**Caenorhabditis elegans TransThyretin-Related family domain (ttr-41)**

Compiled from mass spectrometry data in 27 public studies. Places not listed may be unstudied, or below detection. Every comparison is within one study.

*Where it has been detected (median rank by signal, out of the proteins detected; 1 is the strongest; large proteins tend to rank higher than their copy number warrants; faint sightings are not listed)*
* whole organism	rank 570 of 3700 (6 studies, 98 to 2500)
* whole worm	rank 360 of 1400 (1 study)
* dauer larva	rank 540 of 3100 (1 study)
* adult worm	rank 560 of 1900 (1 study)
* larva	rank 850 of 3300 (1 study)
* whole body	rank 1100 of 4700 (7 studies, 450 to 1600)
* intestine	rank 1200 of 2100 (1 study)
* L4 larva	rank 1100 of 1700 (1 study)
* whole animal	rank 1900 of 4300 (5 studies, 21 to 3000)
* embryo	rank 1200 of 1900 (1 study)
* gonad	rank 1600 of 2500 (1 study)
* young adult	rank 3200 of 5200 (2 studies, 2900 to 3500)

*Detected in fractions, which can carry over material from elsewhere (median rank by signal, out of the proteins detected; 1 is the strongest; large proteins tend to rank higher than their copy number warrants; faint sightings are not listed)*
* whole-animal lysate, soluble fraction	rank 860 of 4000 (1 study)

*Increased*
* adult day 10 vs adult day 1 — single whole adult Caenorhabditis elegans worms — 15× (n=10)
* adult day 5 vs adult day 1 — single whole adult Caenorhabditis elegans worms — 13× (n=11)
* UV-B (60 mJ/cm2, 6 h) vs mock treatment — whole L1 larvae of Caenorhabditis elegans (wild type N2) — 3.9× (n=5)
* UV-B (60 mJ/cm2, 6 h) vs mock treatment — whole L1 larvae of Caenorhabditis elegans lin-52(n771) mutants — 2.5× (n=5)
* day 5 vs day 1 of adulthood, wild type — whole adult C. elegans worms — 3.3× (n=4)
* day 15 vs day 1 of adulthood, wild type — whole adult C. elegans worms — 8× (n=4)
* adult day 12 vs adult day 2, both control RNAi — whole adult Caenorhabditis elegans worms fed E. coli HT115 — 2.2× (n=5)

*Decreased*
* mobility class C vs mobility class A — single whole aged Caenorhabditis elegans worms — 2.3× (n=10)
* mobility class C vs mobility class B — single whole aged Caenorhabditis elegans worms — 3× (n=10)
* L3 larvae (exiting dauer) vs dauer larvae — whole daf-2(e1370) mutant Caenorhabditis elegans larvae — 2.5× (n=3)